## Daphnia magna Proteasome subunit alpha type (APZ42_021635)

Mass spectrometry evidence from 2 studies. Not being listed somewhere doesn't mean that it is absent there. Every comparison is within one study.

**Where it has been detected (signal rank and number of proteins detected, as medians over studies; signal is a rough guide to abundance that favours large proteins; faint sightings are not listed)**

* gut	rank 670 of 5000 (1 study)
* whole body	rank 1100 of 4400 (1 study)
* whole organism	rank 1300 of 2300 (1 study)